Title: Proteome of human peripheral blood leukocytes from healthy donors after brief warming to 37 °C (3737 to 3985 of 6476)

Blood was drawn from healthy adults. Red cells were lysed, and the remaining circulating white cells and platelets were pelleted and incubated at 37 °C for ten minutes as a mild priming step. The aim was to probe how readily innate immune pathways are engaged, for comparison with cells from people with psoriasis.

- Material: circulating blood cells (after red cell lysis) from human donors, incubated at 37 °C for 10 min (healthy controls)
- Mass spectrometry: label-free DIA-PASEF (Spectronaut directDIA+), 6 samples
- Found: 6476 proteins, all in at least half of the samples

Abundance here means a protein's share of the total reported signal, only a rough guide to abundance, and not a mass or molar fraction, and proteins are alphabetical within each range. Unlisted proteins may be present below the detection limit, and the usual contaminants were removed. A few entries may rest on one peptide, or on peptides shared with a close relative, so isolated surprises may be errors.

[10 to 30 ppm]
ACOT11 (Acyl-coenzyme A thioesterase 11); ACSF2 (Medium-chain acyl-CoA ligase ACSF2, mitochondrial); AFG2A (ATPase family gene 2 protein homolog A); AKT1 (RAC-alpha serine/threonine-protein kinase); ALG6 (Dolichyl pyrophosphate Man9GlcNAc2 alpha-1,3-glucosyltransferase); ANKS1A (Ankyrin repeat and SAM domain-containing protein 1A); APOOL (MICOS complex subunit MIC27); ARFGAP1 (ADP-ribosylation factor GTPase-activating protein 1).
ARID2 (AT-rich interactive domain-containing protein 2); ATG5 (Autophagy protein 5); ATRX (Transcriptional regulator ATRX); AUH (Methylglutaconyl-CoA hydratase, mitochondrial); BCAP29 (B-cell receptor-associated protein 29); BCCIP (BRCA2 and CDKN1A-interacting protein); BCL2L1 (Bcl-2-like protein 1); BIRC6 (Dual E2 ubiquitin-conjugating enzyme/E3 ubiquitin-protein ligase BIRC6).
C9orf72 (Guanine nucleotide exchange factor C9orf72); CBR4 (3-oxoacyl-[acyl-carrier-protein] reductase); CCR3 (C-C chemokine receptor type 3); CCR7 (C-C chemokine receptor type 7); CDKN2D (Cyclin-dependent kinase 4 inhibitor D); CENPB (Major centromere autoantigen B); CFD (Complement factor D); CHCHD4 (Mitochondrial intermembrane space import and assembly protein 40).
CHMP2B (Charged multivesicular body protein 2b); CHORDC1 (Cysteine and histidine-rich domain-containing protein 1); CLNS1A (Methylosome subunit pICln); CPSF1 (Cleavage and polyadenylation specificity factor subunit 1); CPSF4 (Cleavage and polyadenylation specificity factor subunit 4); DEGS1 (Sphingolipid delta(4)-desaturase DES1); DICER1 (Endoribonuclease Dicer); DIDO1 (Death-inducer obliterator 1).
DLG1 (Disks large homolog 1); DNAJC10 (DnaJ homolog subfamily C member 10); DNAJC17 (DnaJ homolog subfamily C member 17); EMC8 (ER membrane protein complex subunit 8); ENY2 (Transcription and mRNA export factor ENY2); EXOSC6 (Exosome complex component MTR3); F2 (Prothrombin); FAM32A (Protein FAM32A).
FBXO4 (F-box only protein 4); FPR2 (N-formyl peptide receptor 2); FUS (RNA-binding protein FUS); G3BP1 (Ras GTPase-activating protein-binding protein 1); G3BP2 (Ras GTPase-activating protein-binding protein 2); GCC2 (GRIP and coiled-coil domain-containing protein 2); GIGYF2 (GRB10-interacting GYF protein 2); GRAMD1A (Protein Aster-A).
GTF2E1 (General transcription factor IIE subunit 1); GTF2F1 (General transcription factor IIF subunit 1); GTPBP4 (GTP-binding protein 4); GUCY1A1 (Guanylate cyclase soluble subunit alpha-1); HINT1 (Adenosine 5'-monophosphoramidase HINT1); HINT3 (Adenosine 5'-monophosphoramidase HINT3); HLA-DMB (HLA class II histocompatibility antigen, DM beta chain); HSDL1 (Inactive hydroxysteroid dehydrogenase-like protein 1).
IDS (Iduronate 2-sulfatase); IFT25 (Intraflagellar transport protein 25 homolog); IGHV3-23/IGHV3-30/IGHV3-30-5 (Immunoglobulin heavy variable 3-23); IGKV3D-20 (Immunoglobulin kappa variable 3D-20); IKZF1 (DNA-binding protein Ikaros); INTS11 (Integrator complex subunit 11); INTS3 (Integrator complex subunit 3); IPO4 (Importin-4).
ISG20 (Interferon-stimulated gene 20 kDa protein); JAK3 (Tyrosine-protein kinase JAK3); JPT2 (Jupiter microtubule associated homolog 2); KGD4 (Alpha-ketoglutarate dehydrogenase component 4); KIAA0930 (Uncharacterized protein KIAA0930); LEMD3 (Inner nuclear membrane protein Man1); LEO1 (RNA polymerase-associated protein LEO1); LRP1 (Prolow-density lipoprotein receptor-related protein 1).
LYSMD2 (LysM and putative peptidoglycan-binding domain-containing protein 2); MALT1 (Mucosa-associated lymphoid tissue lymphoma translocation protein 1); MAN2A2 (Alpha-mannosidase 2x); MCM3 (DNA replication licensing factor MCM3); MDC1 (Mediator of DNA damage checkpoint protein 1); MED24 (Mediator of RNA polymerase II transcription subunit 24); MED30 (Mediator of RNA polymerase II transcription subunit 30); MICALL1 (MICAL-like protein 1).
MIER1 (Mesoderm induction early response protein 1); MLYCD (Malonyl-CoA decarboxylase, mitochondrial); MMS19 (MMS19 nucleotide excision repair protein homolog); MROH1 (Maestro heat-like repeat-containing protein family member 1); MRPL44 (Large ribosomal subunit protein mL44); MRTO4 (mRNA turnover protein 4 homolog); MTCH1 (Mitochondrial carrier homolog 1); MTIF3 (Translation initiation factor IF-3, mitochondrial).
MTMR1 (Phosphatidylinositol-3-phosphate phosphatase MTMR1); MYH10 (Myosin-10); NAGLU (Alpha-N-acetylglucosaminidase); NFAM1 (NFAT activation molecule 1); NGLY1 (Peptide-N(4)-(N-acetyl-beta-glucosaminyl)asparagine amidase); NSUN5 (28S rRNA (cytosine-C(5))-methyltransferase); NT5DC3 (5'-nucleotidase domain-containing protein 3); NUDT19 (Acyl-coenzyme A diphosphatase NUDT19).
NUDT2 (Bis(5'-nucleosyl)-tetraphosphatase [asymmetrical]); OARD1 (ADP-ribose glycohydrolase OARD1); PANK4 (4'-phosphopantetheine phosphatase); PCIF1 (mRNA (2'-O-methyladenosine-N(6)-)-methyltransferase); PDK1 ([Pyruvate dehydrogenase (acetyl-transferring)] kinase isozyme 1, mitochondrial); PEA15 (Astrocytic phosphoprotein PEA-15); PHF1 (PHD finger protein 1); PHRF1 (PHD and RING finger domain-containing protein 1).
PIGBOS1 (Protein PIGBOS1); PITPNC1 (Cytoplasmic phosphatidylinositol transfer protein 1); PM20D2 (Xaa-Arg dipeptidase); PNPLA6 (Patatin-like phospholipase domain-containing protein 6); POLR2D (DNA-directed RNA polymerase II subunit RPB4); POTEKP (Putative beta-actin-like protein 3); PPP2R1B (Serine/threonine-protein phosphatase 2A 65 kDa regulatory subunit A beta isoform); QPCTL (Glutaminyl-peptide cyclotransferase-like protein).
RBM12B (RNA-binding protein 12B); RBM26 (RNA-binding protein 26); RBPJ (Recombining binding protein suppressor of hairless); RCN1 (Reticulocalbin-1); RIMOC1 (RAB7A-interacting MON1-CCZ1 complex subunit 1); RNF7 (RING-box protein 2); RPAP3 (RNA polymerase II-associated protein 3); RPS10 (Small ribosomal subunit protein eS10).
RPS24 (Small ribosomal subunit protein eS24); RXRA (Retinoic acid receptor RXR-alpha); SBF1 (Myotubularin-related protein 5); SCYL1 (N-terminal kinase-like protein); SEH1L (Nucleoporin SEH1); SEMA4B (Semaphorin-4B); SIAH2/SIAH1 (E3 ubiquitin-protein ligase SIAH2); SMARCA4 (SWI/SNF-related matrix-associated actin-dependent regulator of chromatin subfamily A member 4).
SMARCB1 (SWI/SNF-related matrix-associated actin-dependent regulator of chromatin subfamily B member 1); SP110 (SP110 nuclear body protein); SPNS3 (Protein spinster homolog 3); SRGAP1 (SLIT-ROBO Rho GTPase-activating protein 1); STRN3 (Striatin-3); TBC1D2 (TBC1 domain family member 2A); TCEAL5/TCEAL3 (Transcription elongation factor A protein-like 5); TEFM (Transcription elongation factor, mitochondrial).
THTPA (Thiamine-triphosphatase); TMCO1 (Calcium load-activated calcium channel); TRAF1 (TNF receptor-associated factor 1); TRAFD1 (TRAF-type zinc finger domain-containing protein 1); TRANK1 (TPR and ankyrin repeat-containing protein 1); TUT7 (Terminal uridylyltransferase 7); UBE2G1 (Ubiquitin-conjugating enzyme E2 G1); UBL3 (Ubiquitin-like protein 3).
UBXN4 (UBX domain-containing protein 4); USP10 (Ubiquitin carboxyl-terminal hydrolase 10); VPS37C (Vacuolar protein sorting-associated protein 37C); WDR37 (WD repeat-containing protein 37); WDR81 (WD repeat-containing protein 81); ZBED1 (E3 SUMO-protein ligase ZBED1); ZC3H15 (Zinc finger CCCH domain-containing protein 15); ZFAND1 (AN1-type zinc finger protein 1).
ZFP91 (E3 ubiquitin-protein ligase ZFP91); ZFYVE16 (Zinc finger FYVE domain-containing protein 16); ZNF787 (Zinc finger protein 787); ZNRF2 (E3 ubiquitin-protein ligase ZNRF2).

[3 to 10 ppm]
ABRAXAS1 (BRCA1-A complex subunit Abraxas 1); ACY1 (Aminoacylase-1); AGPAT3 (1-acyl-sn-glycerol-3-phosphate acyltransferase gamma); ALPK2 (Alpha-protein kinase 2); AOC1 (Diamine oxidase [copper-containing]); ARMC10 (Armadillo repeat-containing protein 10); ARMCX3 (Armadillo repeat-containing X-linked protein 3); ATP6V1D (V-type proton ATPase subunit D); AVL9 (Late secretory pathway protein AVL9 homolog); BCAT1 (Branched-chain-amino-acid aminotransferase, cytosolic); C2CD2L (Phospholipid transfer protein C2CD2L); CA5B (Carbonic anhydrase 5B, mitochondrial); CARD19 (Caspase recruitment domain-containing protein 19); CCDC86 (Coiled-coil domain-containing protein 86); CCDC9 (Coiled-coil domain-containing protein 9); CD4 (T-cell surface glycoprotein CD4).
CD99 (CD99 antigen); CDC16 (Cell division cycle protein 16 homolog); CLN5 (Bis(monoacylglycero)phosphate synthase CLN5); COG6 (Conserved oligomeric Golgi complex subunit 6); CREG1 (Protein CREG1); CRTC2 (CREB-regulated transcription coactivator 2); CSNK1G2 (Casein kinase I isoform gamma-2); CWC27 (Spliceosome-associated protein CWC27 homolog); DCTN5 (Dynactin subunit 5); DIS3L2 (DIS3-like exonuclease 2); ECI2 (Enoyl-CoA delta isomerase 2); EIF4EBP1 (Eukaryotic translation initiation factor 4E-binding protein 1); ENGASE (Cytosolic endo-beta-N-acetylglucosaminidase); FAAH (Fatty-acid amide hydrolase 1); FAU (Ubiquitin-like FUBI-ribosomal protein eS30 fusion protein); GALNT7 (N-acetylgalactosaminyltransferase 7).
GFM1 (Elongation factor G, mitochondrial); GOLM2 (Protein GOLM2); GPKOW (G-patch domain and KOW motifs-containing protein); HEATR5B (HEAT repeat-containing protein 5B); IK (Protein Red); KDSR (3-ketodihydrosphingosine reductase); KLC4 (Kinesin light chain 4); LIMK2 (LIM domain kinase 2); MBLAC2 (Acyl-coenzyme A thioesterase MBLAC2); MCM5 (DNA replication licensing factor MCM5); MEN1 (Menin); MPRIP (Myosin phosphatase Rho-interacting protein); MRPS7 (Small ribosomal subunit protein uS7m); MTMR12 (Myotubularin-related protein 12); MTMR6 (Phosphatidylinositol-3,5-bisphosphate 3-phosphatase MTMR6); MYBBP1A (Myb-binding protein 1A).
NCLN (BOS complex subunit NCLN); NFYC (Nuclear transcription factor Y subunit gamma); NME3 (Nucleoside diphosphate kinase 3); NOSIP (Nitric oxide synthase-interacting protein); NPEPL1 (Probable aminopeptidase NPEPL1); NUDCD2 (NudC domain-containing protein 2); PARN (Poly(A)-specific ribonuclease PARN); PARP14 (Protein mono-ADP-ribosyltransferase PARP14); PDCD11 (Protein RRP5 homolog); PDCL3 (Phosducin-like protein 3); PDXDC1 (Pyridoxal-dependent decarboxylase domain-containing protein 1); PLAU (Urokinase-type plasminogen activator); PLRG1 (Pleiotropic regulator 1); PPOX (Protoporphyrinogen oxidase); PPP1R3E (Protein phosphatase 1 regulatory subunit 3E); PRKG1 (cGMP-dependent protein kinase 1).
RABEP2 (Rab GTPase-binding effector protein 2); RBM14 (RNA-binding protein 14); RIDA (2-iminobutanoate/2-iminopropanoate deaminase); SDHC (Succinate dehydrogenase cytochrome b560 subunit, mitochondrial); SERPIND1 (Heparin cofactor 2); SLC6A6 (Sodium- and chloride-dependent taurine transporter); SMYD5 (Protein-lysine N-trimethyltransferase SMYD5); SPAG7 (Sperm-associated antigen 7); SRSF10 (Serine/arginine-rich splicing factor 10); SSU72 (RNA polymerase II subunit A C-terminal domain phosphatase SSU72); STK11 (Serine/threonine-protein kinase STK11); STK11IP (Serine/threonine-protein kinase 11-interacting protein); SUGP1 (SURP and G-patch domain-containing protein 1); SUPT4H1 (Transcription elongation factor SPT4); SUZ12 (Polycomb protein SUZ12); TECPR1 (Tectonin beta-propeller repeat-containing protein 1).
TIMM22 (Mitochondrial import inner membrane translocase subunit Tim22); TMEM254 (Transmembrane protein 254); TNIK (TRAF2 and NCK-interacting protein kinase); TRIM5 (Tripartite motif-containing protein 5); TUBGCP3 (Gamma-tubulin complex component 3); UBE2L6 (Ubiquitin/ISG15-conjugating enzyme E2 L6); UGDH (UDP-glucose 6-dehydrogenase); URB1 (Nucleolar pre-ribosomal-associated protein 1); VPS50 (Syndetin); VTI1A (Vesicle transport through interaction with t-SNAREs homolog 1A); WDR20 (WD repeat-containing protein 20); WDR7 (WD repeat-containing protein 7); XPC (DNA repair protein complementing XP-C cells).